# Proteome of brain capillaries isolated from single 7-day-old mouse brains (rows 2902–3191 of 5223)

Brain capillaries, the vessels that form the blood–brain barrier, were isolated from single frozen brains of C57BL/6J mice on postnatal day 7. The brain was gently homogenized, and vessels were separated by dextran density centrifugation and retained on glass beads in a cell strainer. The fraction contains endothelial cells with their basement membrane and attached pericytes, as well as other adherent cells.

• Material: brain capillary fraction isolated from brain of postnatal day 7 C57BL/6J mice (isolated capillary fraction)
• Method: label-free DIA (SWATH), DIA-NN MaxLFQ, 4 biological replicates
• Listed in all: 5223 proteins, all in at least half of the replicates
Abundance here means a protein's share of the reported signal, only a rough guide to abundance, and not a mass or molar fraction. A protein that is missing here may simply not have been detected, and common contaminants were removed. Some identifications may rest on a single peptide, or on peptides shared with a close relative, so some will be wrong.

• Ccdc136 – Coiled-coil domain-containing protein 136 — 24 ppm
• Acsl4 – Long-chain-fatty-acid--CoA ligase 4 — 24 ppm
• Maneal – Glycoprotein endo-alpha-1,2-mannosidase-like protein — 24 ppm
• Susd2 – Sushi domain-containing protein 2 — 24 ppm
• Stim2 – Stromal interaction molecule 2 — 24 ppm
• Atad2b – ATPase family, AAA domain-containing 2B — 24 ppm
• Rheb – GTP-binding protein Rheb — 24 ppm
• Vps45 – Vacuolar protein sorting-associated protein 45 — 24 ppm
• Ints11 – Integrator complex subunit 11 — 24 ppm
• Mrpl27 – Large ribosomal subunit protein bL27m — 24 ppm
• Dpp3 – Dipeptidyl peptidase 3 — 24 ppm
• Ppfia2 – Liprin-alpha-2 — 24 ppm
• Paf1 – RNA polymerase II-associated factor 1 homolog — 24 ppm
• Psmd5 – 26S proteasome non-ATPase regulatory subunit 5 — 24 ppm
• Wdr77 – Methylosome protein WDR77 — 24 ppm
• Mrps33 – Small ribosomal subunit protein mS33 — 24 ppm
• Slc13a3 – Na(+)/dicarboxylate cotransporter 3 — 24 ppm
• Prkcg – Protein kinase C gamma type — 24 ppm
• Ogt – UDP-N-acetylglucosamine--peptide N-acetylglucosaminyltransferase 110 kDa subunit — 24 ppm
• Synj1 – Synaptojanin-1 — 24 ppm
• Ufsp2 – Ufm1-specific protease 2 — 24 ppm
• Cstf2t – Cleavage stimulation factor subunit 2 tau variant — 24 ppm
• Cnpy3 – Protein canopy homolog 3 — 24 ppm
• Pdp1 – [Pyruvate dehydrogenase [acetyl-transferring]]-phosphatase 1, mitochondrial — 24 ppm
• Araf/Braf/Raf1 – Serine/threonine-protein kinase A-Raf — 24 ppm
• Prpf38b – Pre-mRNA-splicing factor 38B — 24 ppm
• Baz2a – Bromodomain adjacent to zinc finger domain protein 2A — 24 ppm
• Mrpl15 – Large ribosomal subunit protein uL15m — 24 ppm
• Ecm1 – Extracellular matrix protein 1 — 24 ppm
• Fxn – Frataxin, mitochondrial — 24 ppm
• Slc20a2 – Sodium-dependent phosphate transporter 2 — 24 ppm
• Lrrc8c – Volume-regulated anion channel subunit LRRC8C — 24 ppm
• Atat1 – Alpha-tubulin N-acetyltransferase 1 — 24 ppm
• Cul3 – Cullin-3 — 24 ppm
• Usp46/Usp12 – Ubiquitin carboxyl-terminal hydrolase 46 — 24 ppm
• Actr3b/Actr3 – Actin-related protein 3B — 24 ppm
• Sema7a – Semaphorin-7A — 24 ppm
• Snx2 – Sorting nexin-2 — 24 ppm
• Slc30a9 – Proton-coupled zinc antiporter SLC30A9, mitochondrial — 24 ppm
• Slc12a5 – Solute carrier family 12 member 5 — 24 ppm
• Zmynd8 – Zinc finger, MYND-type-containing 8 — 24 ppm
• Cadm4 – Cell adhesion molecule 4 — 24 ppm
• Slc6a20b/Slc6a20a – Sodium- and chloride-dependent transporter XTRP3B — 24 ppm
• Cdh11 – Cadherin-11 — 23 ppm
• Card19 – Caspase recruitment domain-containing protein 19 — 23 ppm
• Snx3 – Sorting nexin-3 — 23 ppm
• Akap7 – A-kinase anchor protein 7 isoform gamma — 23 ppm
• Camk2b – Calcium/calmodulin-dependent protein kinase type II subunit beta — 23 ppm
• Txnrd2 – Thioredoxin reductase 2, mitochondrial — 23 ppm
• Ipo11 – Importin-11 — 23 ppm
• Eif5b – Eukaryotic translation initiation factor 5B — 23 ppm
• Klhl9 – Kelch-like protein 9 — 23 ppm
• Pds5a – Sister chromatid cohesion protein PDS5 homolog A — 23 ppm
• Ppp2r2a/Ppp2r2c – Serine/threonine-protein phosphatase 2A 55 kDa regulatory subunit B alpha isoform — 23 ppm
• Map1s – Microtubule-associated protein 1S — 23 ppm
• Bcl2l13 – Bcl-2-like protein 13 — 23 ppm
• Phgdh – D-3-phosphoglycerate dehydrogenase — 23 ppm
• Rab22a/Rab31 – Ras-related protein Rab-22A — 23 ppm
• Bin1 – Myc box-dependent-interacting protein 1 — 23 ppm
• Vps53 – Vacuolar protein sorting-associated protein 53 homolog — 23 ppm
• Sympk – Symplekin — 23 ppm
• Aebp1 – Adipocyte enhancer-binding protein 1 — 23 ppm
• Tomm40l – Mitochondrial import receptor subunit TOM40B — 23 ppm
• Ids – Iduronate 2-sulfatase — 23 ppm
• Cisd3 – CDGSH iron-sulfur domain-containing protein 3, mitochondrial — 23 ppm
• Ptpa – Serine/threonine-protein phosphatase 2A activator — 23 ppm
• Pip4p1 – Type 1 phosphatidylinositol 4,5-bisphosphate 4-phosphatase — 23 ppm
• Ap3b2 – AP-3 complex subunit beta-2 — 23 ppm
• Prune1 – Exopolyphosphatase PRUNE1 — 23 ppm
• Dpf2 – Zinc finger protein ubi-d4 — 23 ppm
• Anapc1 – Anaphase-promoting complex subunit 1 — 23 ppm
• Spag9/Mapk8ip3 – C-Jun-amino-terminal kinase-interacting protein 4 — 23 ppm
• Dynlt3 – Dynein light chain Tctex-type 3 — 23 ppm
• Git2 – ARF GTPase-activating protein GIT2 — 23 ppm
• Add2/Add1 – Beta-adducin — 23 ppm
• Vps4a – Vacuolar protein sorting-associated protein 4A — 23 ppm
• Tmem260 – Protein O-mannosyl-transferase TMEM260 — 23 ppm
• Atic – Bifunctional purine biosynthesis protein ATIC — 23 ppm
• Shc3 – SHC-transforming protein 3 — 23 ppm
• Exoc6 – Exocyst complex component 6 — 23 ppm
• Pdzd8 – PDZ domain-containing protein 8 — 23 ppm
• Rab5b – Ras-related protein Rab-5B — 23 ppm
• Fuca1 – Tissue alpha-L-fucosidase — 23 ppm
• Mcrip1 – Mapk-regulated corepressor-interacting protein 1 — 23 ppm
• Gpam – Glycerol-3-phosphate acyltransferase 1, mitochondrial — 23 ppm
• Ola1 – Obg-like ATPase 1 — 23 ppm
• Inpp5k – Inositol polyphosphate 5-phosphatase K — 23 ppm
• Cep170b – Centrosomal protein of 170 kDa protein B — 23 ppm
• Pi4ka – Phosphatidylinositol 4-kinase alpha — 23 ppm
• Vta1 – Vacuolar protein sorting-associated protein VTA1 homolog — 23 ppm
• Tmem63a – Mechanosensitive cation channel TMEM63A — 23 ppm
• Zcchc8 – Zinc finger CCHC domain-containing protein 8 — 23 ppm
• Abcb11 – Bile salt export pump — 23 ppm
• Ndufaf1 – Complex I intermediate-associated protein 30, mitochondrial — 23 ppm
• Appl1 – DCC-interacting protein 13-alpha — 23 ppm
• Fgd5 – FYVE, RhoGEF and PH domain-containing protein 5 — 23 ppm
• Tnks1bp1 – 182 kDa tankyrase-1-binding protein — 23 ppm
• Tp53bp1 – TP53-binding protein 1 — 23 ppm
• Wfs1 – Wolframin — 23 ppm
• Tpbg – Trophoblast glycoprotein — 23 ppm
• Hepacam – Hepatic and glial cell adhesion molecule — 23 ppm
• Lrrn3 – Leucine-rich repeat neuronal protein 3 — 23 ppm
• Men1 – Menin — 23 ppm
• Ppih – Peptidyl-prolyl cis-trans isomerase H — 23 ppm
• Gfer – FAD-linked sulfhydryl oxidase ALR — 23 ppm
• Mad1l1 – Mitotic spindle assembly checkpoint protein MAD1 — 23 ppm
• Xpc – DNA repair protein complementing XP-C cells homolog — 23 ppm
• Psd3 – PH and SEC7 domain-containing protein 3 — 23 ppm
• Igsf3 – Immunoglobulin superfamily member 3 — 23 ppm
• Strn3 – Striatin-3 — 23 ppm
• Yars1 – Tyrosine--tRNA ligase, cytoplasmic — 23 ppm
• Dtna – Dystrobrevin alpha — 23 ppm
• Gpx8 – Probable glutathione peroxidase 8 — 23 ppm
• H2-K1 – H-2 class I histocompatibility antigen, K-B alpha chain — 23 ppm
• Tppp3 – Tubulin polymerization-promoting protein family member 3 — 23 ppm
• Nup43 – Nucleoporin Nup43 — 23 ppm
• Vps25 – Vacuolar protein-sorting-associated protein 25 — 23 ppm
• Mrps7 – Small ribosomal subunit protein uS7m — 23 ppm
• Tlr3 – Toll-like receptor 3 — 23 ppm
• Hgsnat – Heparan-alpha-glucosaminide N-acetyltransferase — 23 ppm
• Sh3bgrl – Adapter Sh3bgrl — 23 ppm
• Rft1 – Man(5)GlcNAc(2)-PP-dolichol translocation protein RFT1 — 23 ppm
• Apex1 – DNA repair nuclease/redox regulator APEX1 — 23 ppm
• Sfswap – Splicing factor, suppressor of white-apricot homolog — 23 ppm
• Slc25a46 – Mitochondrial outer membrane protein SLC25A46 — 23 ppm
• Frmd4a – FERM domain-containing protein 4A — 23 ppm
• Pip4k2a/Pip4k2b – Phosphatidylinositol 5-phosphate 4-kinase type-2 alpha — 23 ppm
• Rap2a – Ras-related protein Rap-2a — 23 ppm
• Tsc22d1 – TSC22 domain family protein 1 — 23 ppm
• Adipoq – Adiponectin — 23 ppm
• Tap2 – Antigen peptide transporter 2 — 23 ppm
• Negr1 – Neuronal growth regulator 1 — 22 ppm
• Prom1 – Prominin-1 — 22 ppm
• Clpb – Mitochondrial disaggregase — 22 ppm
• Ppp6c – Serine/threonine-protein phosphatase 6 catalytic subunit — 22 ppm
• Paxbp1 – PAX3- and PAX7-binding protein 1 — 22 ppm
• Mblac2 – Acyl-coenzyme A thioesterase MBLAC2 — 22 ppm
• Mat2a – S-adenosylmethionine synthase isoform type-2 — 22 ppm
• Mrpl38 – Large ribosomal subunit protein mL38 — 22 ppm
• Tmppe – Transmembrane protein with metallophosphoesterase domain — 22 ppm
• Cdc37 – Hsp90 co-chaperone Cdc37 — 22 ppm
• Dab2ip – Disabled homolog 2-interacting protein — 22 ppm
• Tm9sf1 – Transmembrane 9 superfamily member 1 — 22 ppm
• Mrpl55 – Large ribosomal subunit protein mL55 — 22 ppm
• Eml4 – Echinoderm microtubule-associated protein-like 4 — 22 ppm
• Sap30l – Histone deacetylase complex subunit SAP30L — 22 ppm
• Elmo2/Elmo1 – Engulfment and cell motility protein 2 — 22 ppm
• Rprd1b – Regulation of nuclear pre-mRNA domain-containing protein 1B — 22 ppm
• Anapc2 – Anaphase-promoting complex subunit 2 — 22 ppm
• Srcap – Snf2-related CREBBP activator protein — 22 ppm
• Ipo7 – Importin-7 — 22 ppm
• Ndufaf2 – NADH dehydrogenase [ubiquinone] 1 alpha subcomplex assembly factor 2 — 22 ppm
• Stmn2 – Stathmin-2 — 22 ppm
• Poglut3 – Protein O-glucosyltransferase 3 — 22 ppm
• Gmfb – Glia maturation factor beta — 22 ppm
• Mrps25 – Small ribosomal subunit protein mS25 — 22 ppm
• Nif3l1 – NIF3-like protein 1 — 22 ppm
• Mrpl16 – Large ribosomal subunit protein uL16m — 22 ppm
• Wdr48 – WD repeat-containing protein 48 — 22 ppm
• Uqcc1 – Ubiquinol-cytochrome c reductase complex assembly factor 1 — 22 ppm
• Pak2 – Serine/threonine-protein kinase PAK 2 — 22 ppm
• Srp9 – Signal recognition particle 9 kDa protein — 22 ppm
• Timm21 – Mitochondrial import inner membrane translocase subunit Tim21 — 22 ppm
• Mospd2 – Motile sperm domain-containing protein 2 — 22 ppm
• Hars2 – Histidine--tRNA ligase, mitochondrial — 22 ppm
• Mrps35 – Small ribosomal subunit protein mS35 — 22 ppm
• Wdr12 – Ribosome biogenesis protein WDR12 — 22 ppm
• Mrpl20 – Large ribosomal subunit protein bL20m — 22 ppm
• Parl – Presenilin-associated rhomboid-like protein, mitochondrial — 22 ppm
• Wdr75 – WD repeat-containing protein 75 — 22 ppm
• Gabbr1 – Gamma-aminobutyric acid type B receptor subunit 1 — 22 ppm
• Dst/Macf1 – Dystonin — 22 ppm
• Celf2 – CUGBP Elav-like family member 2 — 22 ppm
• Cse1l – Exportin-2 — 22 ppm
• Ptpmt1 – Phosphatidylglycerophosphatase and protein-tyrosine phosphatase 1 — 22 ppm
• Gng11 – Guanine nucleotide-binding protein G(I)/G(S)/G(O) subunit gamma-11 — 22 ppm
• Znf800 – Zinc finger protein 800 — 22 ppm
• Cdk9 – Cyclin-dependent kinase 9 — 22 ppm
• Rbm26 – RNA-binding protein 26 — 22 ppm
• Dock1 – Dedicator of cytokinesis protein 1 — 22 ppm
• Mrpl33 – Large ribosomal subunit protein bL33m — 22 ppm
• Ppp1r12a – Protein phosphatase 1 regulatory subunit 12A — 22 ppm
• Sf3b5 – Splicing factor 3B subunit 5 — 22 ppm
• Echdc1 – Ethylmalonyl-CoA decarboxylase — 22 ppm
• Bcs1l – Mitochondrial chaperone BCS1 — 22 ppm
• Pitpnm2 – Membrane-associated phosphatidylinositol transfer protein 2 — 22 ppm
• Kdm1a – Lysine-specific histone demethylase 1A — 22 ppm
• Fdft1 – Squalene synthase — 22 ppm
• Pdgfra – Platelet-derived growth factor receptor alpha — 22 ppm
• Tex10 – Testis-expressed protein 10 — 22 ppm
• Mrrf – Ribosome-recycling factor, mitochondrial — 22 ppm
• Tram2 – Translocating chain-associated membrane protein 2 — 22 ppm
• Spg7 – Mitochondrial inner membrane m-AAA protease component paraplegin — 22 ppm
• Mrpl2 – Large ribosomal subunit protein uL2m — 22 ppm
• Fitm2 – Acyl-coenzyme A diphosphatase FITM2 — 22 ppm
• Exosc8 – Exosome complex component RRP43 — 22 ppm
• Ascc3 – Activating signal cointegrator 1 complex subunit 3 — 22 ppm
• Serhl – Serine hydrolase-like protein — 22 ppm
• Naa15 – N-alpha-acetyltransferase 15, NatA auxiliary subunit — 22 ppm
• Arhgef12 – Rho guanine nucleotide exchange factor 12 — 22 ppm
• Ppm1e – Protein phosphatase 1E — 22 ppm
• Pdxp – Chronophin — 22 ppm
• Tspyl4 – Testis-specific Y-encoded-like protein 4 — 22 ppm
• Ttyh3 – Protein tweety homolog 3 — 22 ppm
• Mprip – Myosin phosphatase Rho-interacting protein — 22 ppm
• Ccdc102a – Coiled-coil domain-containing protein 102A — 22 ppm
• Arpp19 – cAMP-regulated phosphoprotein 19 — 22 ppm
• Vps33b – Vacuolar protein sorting-associated protein 33B — 22 ppm
• Rbpms – RNA-binding protein with multiple splicing — 22 ppm
• Rab33b/Rab33a – Ras-related protein Rab-33B — 22 ppm
• Prmt5 – Protein arginine N-methyltransferase 5 — 22 ppm
• Septin6 – Septin-6 — 22 ppm
• Serinc1 – Serine incorporator 1 — 22 ppm
• Ttn – Titin — 22 ppm
• Itga8 – Integrin alpha-8 — 22 ppm
• Snx17 – Sorting nexin-17 — 22 ppm
• Sarm1 – NAD(+) hydrolase SARM1 — 22 ppm
• Uso1 – General vesicular transport factor p115 — 22 ppm
• Nhlrc3 – NHL repeat-containing protein 3 — 22 ppm
• Abhd17c – Alpha/beta hydrolase domain-containing protein 17C — 22 ppm
• Nudt19 – Acyl-coenzyme A diphosphatase NUDT19 — 22 ppm
• Srbd1 – S1 RNA-binding domain-containing protein 1 — 22 ppm
• Ranbp6/Ipo5 – Ran-binding protein 6 — 22 ppm
• Q8C3W1 – Uncharacterized protein C1orf198 homolog — 22 ppm
• Armc1 – Armadillo repeat-containing protein 1 — 22 ppm
• Mrpl21 – Large ribosomal subunit protein bL21m — 22 ppm
• Mocs1 – Molybdenum cofactor biosynthesis protein 1 — 22 ppm
• Clcn4 – H(+)/Cl(-) exchange transporter 4 — 22 ppm
• Hmgcs1 – Hydroxymethylglutaryl-CoA synthase, cytoplasmic — 22 ppm
• Acad10 – Acyl-CoA dehydrogenase family member 10 — 22 ppm
• Amph – Amphiphysin — 21 ppm
• Usp10 – Ubiquitin carboxyl-terminal hydrolase 10 — 21 ppm
• Scfd1 – Sec1 family domain-containing protein 1 — 21 ppm
• Nxt2/Nxt1 – NTF2-related export protein 2 — 21 ppm
• Vamp8 – Vesicle-associated membrane protein 8 — 21 ppm
• Dnajc9 – DnaJ homolog subfamily C member 9 — 21 ppm
• Xpnpep3 – Xaa-Pro aminopeptidase 3 — 21 ppm
• Txnrd1 – Thioredoxin reductase 1, cytoplasmic — 21 ppm
• Srp68 – Signal recognition particle subunit SRP68 — 21 ppm
• Acat2 – Acetyl-CoA acetyltransferase, cytosolic — 21 ppm
• Il6st – Interleukin-6 receptor subunit beta — 21 ppm
• Brd1 – Bromodomain-containing protein 1 — 21 ppm
• Derl2 – Derlin-2 — 21 ppm
• Igtp – Immunity-related GTPase family M protein 3 — 21 ppm
• Tmem181a – Transmembrane protein 181A — 21 ppm
• Tecpr1 – Tectonin beta-propeller repeat-containing protein 1 — 21 ppm
• Tut7 – Terminal uridylyltransferase 7 — 21 ppm
• Ggt1 – Glutathione hydrolase 1 proenzyme — 21 ppm
• Elavl3 – ELAV-like protein 3 — 21 ppm
• Cnot9 – CCR4-NOT transcription complex subunit 9 — 21 ppm
• Cyth2 – Cytohesin-2 — 21 ppm
• Snx27 – Sorting nexin-27 — 21 ppm
• Nfia – Nuclear factor 1 A-type — 21 ppm
• Fam98a/Fam98b – Protein FAM98A — 21 ppm
• Ckm/Ckb – Creatine kinase M-type — 21 ppm
• Armc8 – Armadillo repeat-containing protein 8 — 21 ppm
• Cnpy4 – Protein canopy homolog 4 — 21 ppm
• Dtymk – Thymidylate kinase — 21 ppm
• Niban2 – Protein Niban 2 — 21 ppm
• Olfr328 – Olfactory receptor — 21 ppm
• Tcof1 – Treacle protein — 21 ppm
• Bysl – Bystin — 21 ppm
• Gtf3c1 – General transcription factor 3C polypeptide 1 — 21 ppm
• Slc6a9 – Sodium- and chloride-dependent glycine transporter 1 — 21 ppm
• Gng10 – Guanine nucleotide-binding protein G(I)/G(S)/G(O) subunit gamma-10 — 21 ppm
• Fam234a – Protein FAM234A — 21 ppm
• Slc6a12 – Sodium- and chloride-dependent betaine transporter — 21 ppm
• Sdf2 – Stromal cell-derived factor 2 — 21 ppm
• Cd163 – Scavenger receptor cysteine-rich type 1 protein M130 — 21 ppm
• Slc35e1 – Solute carrier family 35 member E1 — 21 ppm
• Timm22 – Mitochondrial import inner membrane translocase subunit Tim22 — 21 ppm
• Tap1 – Antigen peptide transporter 1 — 21 ppm
• Prrc2a – Protein PRRC2A — 21 ppm
• Mon2 – Protein MON2 homolog — 21 ppm
• Abcb6 – ATP-binding cassette sub-family B member 6 — 21 ppm
• Ube2l3 – Ubiquitin-conjugating enzyme E2 L3 — 21 ppm
• Ranbp1 – Ran-specific GTPase-activating protein — 21 ppm
• Ylpm1 – YLP motif-containing protein 1 — 21 ppm
• Tbxa2r – Thromboxane A2 receptor — 21 ppm
• Scoc – Short coiled-coil protein — 21 ppm
• Zfp41 – Zinc finger protein 41 — 21 ppm
• Rhbdd2 – Rhomboid domain-containing protein 2 — 21 ppm
• Gapvd1 – GTPase-activating protein and VPS9 domain-containing protein 1 — 21 ppm
• Ddah2/Ddah1 – Putative hydrolase DDAH2 — 21 ppm
• Mycbp2 – E3 ubiquitin-protein ligase MYCBP2 — 21 ppm
• Pacs1 – Phosphofurin acidic cluster sorting protein 1 — 21 ppm
• Retreg2 – Reticulophagy regulator 2 — 21 ppm
• Stx1a – Syntaxin-1A — 21 ppm
• Psat1 – Phosphoserine aminotransferase — 21 ppm
• Mtap – S-methyl-5'-thioadenosine phosphorylase — 21 ppm